# Proteins of the intestine of rohu (Labeo rohita) injected with saline [1-250 of 2001]

Rohu, an Indian major carp, were injected intraperitoneally with phosphate-buffered saline as the uninfected control in a study of infection by the fish pathogen Aeromonas hydrophila. Midgut and hindgut were collected 48 hours later and rinsed to remove food. Each sample pools intestine from three fish. Proteins were identified against the rohu reference proteome.

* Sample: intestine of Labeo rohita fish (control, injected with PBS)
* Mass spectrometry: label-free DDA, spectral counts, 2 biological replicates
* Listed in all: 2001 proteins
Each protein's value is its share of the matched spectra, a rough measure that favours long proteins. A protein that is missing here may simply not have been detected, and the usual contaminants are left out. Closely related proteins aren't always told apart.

| Rank | Gene | Description | Abundance (%) |
| --- | --- | --- | --- |
| 1 | ROHU_015601 | Myosin-11-like isoform X1 | 1.9 |
| 2 | ROHU_022969 | Filamin-A-like isoform X2 | 1.2 |
| 3 | ROHU_018803 | Collagen alpha-3(VI) chain-like protein | 1.1 |
| 4 | H4Q32_009896 | Actin, cytoplasmic 1 | 0.98 |
| 5 | ROHU_029382 | Spectrin alpha chain, non-erythrocytic 1 | 0.76 |
| 6 | H4Q32_016666 | Actin, alpha cardiac muscle 1 | 0.72 |
| 7 | ROHU_010429 | Talin-1 isoform X1 | 0.72 |
| 8 | ROHU_016329 | Collagen alpha-1(XII) chain | 0.69 |
| 9 | H4Q32_024422 | Plectin | 0.66 |
| 10 | H4Q32_027725 | Myosin-9 | 0.65 |
| 11 | H4Q32_028412 | Histone H2B | 0.63 |
| 12 | H4Q32_017381 | Collagen alpha-6(VI) chain | 0.56 |
| 13 | H4Q32_009431 | Alpha-actinin-1 | 0.54 |
| 14 | H4Q32_015947 | Keratin, type II cytoskeletal 8 | 0.52 |
| 15 | H4Q32_005616 | Sodium/potassium-transporting ATPase subunit alpha-1 | 0.48 |
| 16 | ROHU_030168 | Type I cytoskeletal 18 | 0.45 |
| 17 | H4Q32_011882 | Desmin | 0.43 |
| 18 | H4Q32_012268 | Keratin, type II cytoskeletal 8 | 0.38 |
| 19 | H4Q32_015702 | Basement membrane-specific heparan sulfate proteoglycan core protein | 0.36 |
| 20 | ROHU_015716 | Elongation factor 2 | 0.36 |
| 21 | ROHU_003980 | Epiplakin-like protein | 0.36 |
| 22 | ROHU_035255 | Collagen alpha-6(VI) chain-like protein | 0.36 |
| 23 | ROHU_035635 | Type I cytoskeletal 13-like protein | 0.35 |
| 24 | ROHU_027176 | alpha-glucosidase | 0.35 |
| 25 | ROHU_012175 | Clathrin heavy chain | 0.34 |
| 26 | ROHU_027527 | Fibrillin-1 | 0.33 |
| 27 | H4Q32_023731 | ATP synthase subunit beta | 0.33 |
| 28 | ROHU_036314 | Tubulin beta chain | 0.33 |
| 29 | ROHU_031525 | Vinculin | 0.3 |
| 30 | ROHU_002527 | Filamin-C-like isoform X2 | 0.29 |
| 31 | ROHU_015029 | Phosphorylase b kinase regulatory subunit | 0.29 |
| 32 | ROHU_036641 | Tubulin alpha chain | 0.28 |
| 33 | H4Q32_005533 | Protein disulfide-isomerase | 0.28 |
| 34 | ROHU_036546 | Villin-1 | 0.28 |
| 35 | ROHU_018088 | Fibronectin | 0.27 |
| 36 | ROHU_005449 | Transferrin variant C | 0.27 |
| 37 | ROHU_010736 | Heat shock cognate 71 kDa protein | 0.26 |
| 38 | H4Q32_017025 | Collagen alpha-1(I) chain | 0.26 |
| 39 | H4Q32_023159 | Filamin-B | 0.26 |
| 40 | ROHU_014475 | Neuroblast differentiation-associated AHNAK isoform X1 | 0.26 |
| 41 | ROHU_019143 | Tropomyosin alpha-1 chain | 0.25 |
| 42 | ROHU_036044 | Myosin light chain kinase, smooth muscle | 0.24 |
| 43 | ROHU_004846 | ATP synthase subunit alpha | 0.23 |
| 44 | ROHU_028681 | Transgelin | 0.23 |
| 45 | ROHU_017594 | Hemoglobin subunit beta-like protein | 0.23 |
| 46 | ROHU_035598 | Cytoplasmic dynein 1 heavy chain 1 | 0.22 |
| 47 | ROHU_026910 | Plastin-2 | 0.22 |
| 48 | H4Q32_012008 | protein disulfide-isomerase | 0.22 |
| 49 | ROHU_006210 | Alpha-actinin-4 isoform X2 | 0.22 |
| 50 | ROHU_021249 | Complement C3-like protein | 0.22 |
| 51 | H4Q32_018388 | Protein disulfide-isomerase | 0.21 |
| 52 | H4Q32_021802 | Endoplasmin | 0.21 |
| 53 | ROHU_007021 | Lamin-B2 | 0.21 |
| 54 | ROHU_021938 | creatine kinase | 0.21 |
| 55 | H4Q32_002152 | ADP/ATP translocase 2 | 0.21 |
| 56 | H4Q32_018639 | Mucin-2 | 0.2 |
| 57 | ROHU_015074 | Endoplasmic reticulum chaperone BIP | 0.2 |
| 58 | H4Q32_006144 | Collagen alpha-2(I) chain | 0.2 |
| 59 | H4Q32_003146 | Moesin | 0.2 |
| 60 | H4Q32_018301 | Annexin | 0.19 |
| 61 | ROHU_020751 | Elongation factor 1-alpha | 0.19 |
| 62 | ROHU_011763 | Macrophage-capping protein | 0.19 |
| 63 | H4Q32_016597 | Aconitate hydratase, mitochondrial | 0.19 |
| 64 | ROHU_003058 | Gastrotropin-like protein | 0.19 |
| 65 | ROHU_016959 | Large ribosomal subunit protein eL6 | 0.19 |
| 66 | ROHU_010880 | glyceraldehyde-3-phosphate dehydrogenase (phosphorylating) | 0.19 |
| 67 | A0A498LE70 | Type I cytoskeletal 50 kDa-like protein | 0.18 |
| 68 | ROHU_012167 | EH domain-containing protein 1 | 0.18 |
| 69 | ROHU_022979 | Leucine-rich repeat-containing protein 23 | 0.18 |
| 70 | H4Q32_004326 | Zinc-binding protein A33 | 0.18 |
| 71 | ROHU_008913 | Collagen alpha-1(XII) chain | 0.18 |
| 72 | H4Q32_018390 | Creatine kinase U-type, mitochondrial | 0.18 |
| 73 | ROHU_011715 | Type I cytoskeletal 18-like protein | 0.18 |
| 74 | ROHU_029253 | Major vault protein | 0.18 |
| 75 | H4Q32_005524 | Fibrinogen beta chain | 0.18 |
| 76 | ROHU_016884 | Tenascin-like isoform X1 | 0.18 |
| 77 | H4Q32_009704 | N-acetylmuramoyl-L-alanine amidase | 0.18 |
| 78 | ROHU_034122 | Annexin | 0.18 |
| 79 | H4Q32_021293 | Fructose-bisphosphate aldolase B | 0.17 |
| 80 | ROHU_014471 | Neuroblast differentiation-associated AHNAK isoform X1 | 0.17 |
| 81 | ROHU_014466 | Transforming growth factor-beta-induced protein ig-h3 | 0.17 |
| 82 | H4Q32_026773 | Beta-enolase | 0.17 |
| 83 | ROHU_020553 | Calmodulin | 0.17 |
| 84 | ROHU_006959 | isocitrate dehydrogenase (NADP(+)) | 0.17 |
| 85 | ROHU_027317 | EMILIN-1-like protein | 0.17 |
| 86 | ROHU_001063 | Troponin cardiac muscle isoforms-like protein | 0.17 |
| 87 | H4Q32_002724 | Transitional endoplasmic reticulum ATPase | 0.17 |
| 88 | ROHU_029528 | Annexin | 0.16 |
| 89 | ROHU_015383 | Calponin | 0.16 |
| 90 | H4Q32_000966 | Lysine--tRNA ligase | 0.16 |
| 91 | ROHU_005002 | Cadherin-17-like protein | 0.16 |
| 92 | H4Q32_005336 | Annexin | 0.16 |
| 93 | ROHU_037299 | Kinectin-like isoform X2 | 0.16 |
| 94 | ROHU_015415 | Amine oxidase | 0.16 |
| 95 | H4Q32_002220 | Aldehyde dehydrogenase, mitochondrial | 0.16 |
| 96 | ROHU_036962 | 60S ribosomal L4 | 0.15 |
| 97 | ROHU_026049 | Periostin | 0.15 |
| 98 | H4Q32_012121 | Sodium/potassium-transporting ATPase subunit beta | 0.15 |
| 99 | H4Q32_005278 | Synaptopodin-2 | 0.15 |
| 100 | ROHU_005869 | Nucleolin-like isoform X5 | 0.15 |
| 101 | A0A498LI51 | Protein NDRG2 | 0.15 |
| 102 | H4Q32_003947 | Alpha-amylase | 0.15 |
| 103 | ROHU_033990 | Vigilin | 0.14 |
| 104 | ROHU_022146 | Junction plakoglobin-like protein | 0.14 |
| 105 | H4Q32_011276 | Bifunctional glutamate/proline--tRNA ligase | 0.14 |
| 106 | ROHU_029279 | MABP domain-containing protein | 0.14 |
| 107 | ROHU_016824 | Lamin-A-like protein | 0.14 |
| 108 | H4Q32_009014 | Annexin | 0.14 |
| 109 | H4Q32_006205 | Adenylyl cyclase-associated protein | 0.14 |
| 110 | ROHU_018157 | Bifunctional 3-phosphoadenosine 5-phosphosulfate synthase 2-like protein | 0.14 |
| 111 | ROHU_017595 | Hemoglobin subunit alpha | 0.14 |
| 112 | ROHU_029982 | Peripherin | 0.14 |
| 113 | ROHU_035781 | Type I cytoskeletal 19-like protein | 0.14 |
| 114 | H4Q32_009617 | Nidogen-1 | 0.14 |
| 115 | ROHU_022198 | Annexin | 0.14 |
| 116 | ROHU_026652 | TNase-like domain-containing protein | 0.14 |
| 117 | H4Q32_014268 | EH domain-containing protein 2 | 0.14 |
| 118 | ROHU_011726 | Myosin light polypeptide 6-like isoform X2 | 0.14 |
| 119 | ROHU_025571 | Rab GDP dissociation inhibitor | 0.13 |
| 120 | H4Q32_013197 | Unconventional myosin-Ic | 0.13 |
| 121 | ROHU_029782 | Type-1 angiotensin II receptor | 0.13 |
| 122 | ROHU_007000 | Calreticulin | 0.13 |
| 123 | ROHU_016398 | 14-3-3 protein epsilon | 0.13 |
| 124 | ROHU_023509 | E1 ubiquitin-activating enzyme | 0.13 |
| 125 | H4Q32_017369 | Methanethiol oxidase | 0.13 |
| 126 | ROHU_028433 | Macrophage-capping protein | 0.13 |
| 127 | ROHU_020409 | NAD(P) transhydrogenase, mitochondrial | 0.13 |
| 128 | H4Q32_022221 | Malate dehydrogenase | 0.13 |
| 129 | ROHU_009339 | Lamin-B1 | 0.13 |
| 130 | ROHU_024211 | Myosin regulatory light chain smooth muscle minor isoform | 0.13 |
| 131 | ROHU_002227 | pancreatic elastase | 0.13 |
| 132 | ROHU_012195 | Dolichyl-diphosphooligosaccharide--protein glycosyltransferase subunit 1 | 0.13 |
| 133 | ROHU_030033 | Asparagine--tRNA ligase, cytoplasmic | 0.13 |
| 134 | ROHU_005031 | trypsin | 0.13 |
| 135 | ROHU_033250 | Large ribosomal subunit protein uL30 | 0.13 |
| 136 | H4Q32_019540 | Gelsolin | 0.13 |
| 137 | ROHU_018954 | Glutathione S-transferase | 0.12 |
| 138 | ROHU_004524 | 40S ribosomal protein S4 | 0.12 |
| 139 | ROHU_002322 | Vinculin | 0.12 |
| 140 | ROHU_014846 | 4-trimethylaminobutyraldehyde dehydrogenase | 0.12 |
| 141 | H4Q32_009021 | Non-selective voltage-gated ion channel VDAC2 | 0.12 |
| 142 | ROHU_029363 | Calpastatin | 0.12 |
| 143 | ROHU_036487 | Fermitin family-like protein | 0.12 |
| 144 | ROHU_024312 | Integrin alpha-1 | 0.12 |
| 145 | ROHU_018501 | glutathione transferase | 0.12 |
| 146 | ROHU_026592 | L-lactate dehydrogenase | 0.12 |
| 147 | ROHU_018650 | Amine oxidase | 0.12 |
| 148 | A0A498M245 | Leukocyte elastase inhibitor | 0.12 |
| 149 | ROHU_014295 | DNA-(apurinic or apyrimidinic site) lyase | 0.12 |
| 150 | ROHU_036293 | 60 kDa heat shock protein, mitochondrial | 0.12 |
| 151 | H4Q32_017242 | Sulfotransferase 2B1 | 0.12 |
| 152 | ROHU_030517 | Phosphoglycerate kinase | 0.12 |
| 153 | ROHU_018757 | isocitrate dehydrogenase (NADP(+)) | 0.12 |
| 154 | ROHU_016660 | ferroxidase | 0.12 |
| 155 | ROHU_012048 | Trifunctional enzyme subunit alpha, mitochondrial | 0.12 |
| 156 | H4Q32_016257 | Annexin | 0.12 |
| 157 | ROHU_023035 | Tensin-1 isoform X3 | 0.12 |
| 158 | RPS3A | Small ribosomal subunit protein eS1 | 0.12 |
| 159 | H4Q32_012465 | Adenosylhomocysteinase | 0.12 |
| 160 | ROHU_019588 | Aspartate--tRNA ligase, cytoplasmic | 0.12 |
| 161 | ROHU_029658 | Fibrinogen gamma chain-like protein | 0.12 |
| 162 | ROHU_028014 | Alcohol dehydrogenase 1-like protein | 0.12 |
| 163 | H4Q32_025106 | chitinase | 0.12 |
| 164 | ROHU_022143 | Large ribosomal subunit protein mL45 | 0.12 |
| 165 | ROHU_014470 | DNA-directed RNA polymerase II subunit RPB7 | 0.11 |
| 166 | ROHU_026584 | Lumican | 0.11 |
| 167 | H4Q32_001591 | Retinol dehydrogenase 11 | 0.11 |
| 168 | ROHU_007429 | Carboxypeptidase A1 | 0.11 |
| 169 | ROHU_024704 | Ras GTPase-activating IQGAP1 | 0.11 |
| 170 | ROHU_015110 | Small ribosomal subunit protein RACK1 | 0.11 |
| 171 | ROHU_000345 | Calcium-binding mitochondrial carrier Aralar1-like protein | 0.11 |
| 172 | H4Q32_005544 | Ubinuclein-2 | 0.11 |
| 173 | NKEF-B | Peroxiredoxin-2 | 0.11 |
| 174 | ROHU_032108 | Macrophage mannose receptor 1-like protein | 0.11 |
| 175 | H4Q32_011304 | Ezrin | 0.11 |
| 176 | H4Q32_015193 | Heat shock protein HSP 90-beta | 0.11 |
| 177 | H4Q32_006665 | Glutathione S-transferase A | 0.11 |
| 178 | ROHU_004109 | Ras GTPase-activating IQGAP1 | 0.11 |
| 179 | ROHU_019468 | Triosephosphate isomerase | 0.11 |
| 180 | ROHU_027757 | Fructose-bisphosphate aldolase | 0.11 |
| 181 | ROHU_020734 | Programmed cell death 6-interacting protein | 0.11 |
| 182 | ROHU_026585 | Decorin | 0.11 |
| 183 | H4Q32_021217 | Long-chain-fatty-acid--CoA ligase | 0.11 |
| 184 | ROHU_035422 | Betaine--homocysteine S-methyltransferase 1 | 0.11 |
| 185 | H4Q32_018688 | DEP domain-containing protein 7 | 0.11 |
| 186 | ROHU_017340 | UDP-glucose ceramide glucosyltransferase-like 1 | 0.11 |
| 187 | ROHU_030031 | Asparagine synthetase [glutamine-hydrolyzing] | 0.11 |
| 188 | ROHU_005498 | protein-glutamine gamma-glutamyltransferase | 0.11 |
| 189 | ROHU_015528 | NADH-ubiquinone oxidoreductase 75 kDa mitochondrial-like protein | 0.11 |
| 190 | A0A498N8X6 | Collagen alpha-1(I) chain-like protein | 0.11 |
| 191 | H4Q32_022277 | Hypoxia up-regulated protein 1 | 0.11 |
| 192 | ROHU_022571 | MICOS complex subunit MIC60 | 0.11 |
| 193 | EIF3A | Eukaryotic translation initiation factor 3 subunit A | 0.11 |
| 194 | H4Q32_013535 | Pyruvate kinase | 0.1 |
| 195 | ROHU_026254 | Phosphoglucomutase 5 | 0.1 |
| 196 | H4Q32_023217 | Heterochromatin protein 1-binding protein 3 | 0.1 |
| 197 | ROHU_022594 | Plastin-3 | 0.1 |
| 198 | ROHU_015798 | Serine threonine-phosphatase 2A 65 kDa regulatory subunit A beta isoform | 0.1 |
| 199 | ROHU_026356 | Aspartate aminotransferase | 0.1 |
| 200 | H4Q32_005523 | Fibrinogen alpha chain | 0.1 |
| 201 | ROHU_030687 | 60S ribosomal protein L7a | 0.1 |
| 202 | ROHU_007598 | acetyl-CoA C-acetyltransferase | 0.1 |
| 203 | ROHU_036229 | Polymerase I and transcript release factor-like protein | 0.1 |
| 204 | ROHU_021248 | Complement C3-like protein | 0.1 |
| 205 | H4Q32_019069 | Fructose-bisphosphate aldolase | 0.1 |
| 206 | ROHU_034846 | Laminin subunit beta-2-like isoform X1 | 0.1 |
| 207 | ROHU_036251 | Wings apart-like protein homolog | 0.1 |
| 208 | ROHU_031283 | glutamate dehydrogenase | 0.1 |
| 209 | ROHU_006171 | Glycoprotein hormones alpha chain | 0.1 |
| 210 | ROHU_034259 | C-factor-like protein | 0.1 |
| 211 | ROHU_024690 | 2-oxoglutarate dehydrogenase complex component E1 | 0.1 |
| 212 | ROHU_024464 | chymotrypsin | 0.099 |
| 213 | ROHU_036037 | Coatomer subunit alpha | 0.099 |
| 214 | ROHU_009303 | Calpain-2 catalytic subunit-like protein | 0.099 |
| 215 | H4Q32_013074 | Alpha-2-macroglobulin | 0.098 |
| 216 | ROHU_013100 | Protein disulfide-isomerase | 0.098 |
| 217 | ROHU_005327 | 60S acidic ribosomal protein P0 | 0.097 |
| 218 | H4Q32_023384 | Copine-1 | 0.097 |
| 219 | H4Q32_022525 | Prenylcysteine oxidase 1 | 0.096 |
| 220 | ROHU_020909 | Proteasome activator complex subunit 1 | 0.096 |
| 221 | ROHU_019683 | Vimentin | 0.096 |
| 222 | ROHU_018661 | ATP synthase peripheral stalk subunit OSCP, mitochondrial | 0.096 |
| 223 | ROHU_021926 | Core histone macro | 0.096 |
| 224 | ROHU_018357 | Apoptosis-inducing factor 1, mitochondrial | 0.096 |
| 225 | H4Q32_021830 | formyltetrahydrofolate dehydrogenase | 0.096 |
| 226 | ROHU_016228 | Calcium-transporting ATPase | 0.094 |
| 227 | ROHU_014574 | Desmoplakin-like isoform X1 | 0.094 |
| 228 | ROHU_036451 | A-kinase anchor 12-like isoform X1 | 0.094 |
| 229 | H4Q32_017240 | Glyceraldehyde-3-phosphate dehydrogenase | 0.093 |
| 230 | ROHU_021114 | Serine beta-lactamase mitochondrial isoform X1 | 0.093 |
| 231 | ROHU_015746 | Large ribosomal subunit protein uL3 | 0.093 |
| 232 | ROHU_019286 | Desmoplakin-like protein | 0.093 |
| 233 | H4Q32_014542 | Serpin domain-containing protein | 0.092 |
| 234 | H4Q32_024149 | Alpha-aminoadipic semialdehyde dehydrogenase | 0.092 |
| 235 | ROHU_022542 | Catalase | 0.092 |
| 236 | H4Q32_006715 | Guanine nucleotide-binding protein G(I)/G(S)/G(T) subunit beta-1 | 0.092 |
| 237 | H4Q32_002859 | Beta-hexosaminidase | 0.091 |
| 238 | ROHU_022866 | Spectrin beta chain | 0.091 |
| 239 | ROHU_033582 | Laminin subunit beta-1-like protein | 0.091 |
| 240 | ROHU_016796 | Small ribosomal subunit protein uS4 | 0.091 |
| 241 | ROHU_010781 | Apolipo A-I | 0.09 |
| 242 | ROHU_007239 | Myosin-9 | 0.09 |
| 243 | ROHU_015593 | Serum deprivation-response-like protein | 0.09 |
| 244 | H4Q32_013463 | 26S proteasome non-ATPase regulatory subunit 2 | 0.09 |
| 245 | ROHU_022504 | Ubiquitin-ribosomal protein eS31 fusion protein | 0.089 |
| 246 | ROHU_029416 | Sulfotransferase | 0.089 |
| 247 | ROHU_015637 | 60S ribosomal L18 | 0.089 |
| 248 | H4Q32_004985 | Catenin delta-1 | 0.089 |
| 249 | ROHU_011259 | Malate dehydrogenase | 0.089 |
| 250 | H4Q32_010473 | Small ribosomal subunit protein uS5 | 0.089 |

The intestinal wall is well represented: smooth-muscle proteins (myosin-11, desmin, transgelin, smooth-muscle myosin light chain kinase), matrix components (collagen VI and XII chains, fibrillin-1, fibronectin, the basement-membrane proteoglycan perlecan), and epithelial markers such as keratins 8 and 18, villin-1 and alpha-glucosidase. Values are each protein's share of all spectra in a sample, not absolute amounts. Spectral counts favour large proteins, so giants like filamin, plectin and spectrin rank higher than their molar abundance would place them. Hemoglobin, transferrin and complement C3 reflect blood within the tissue.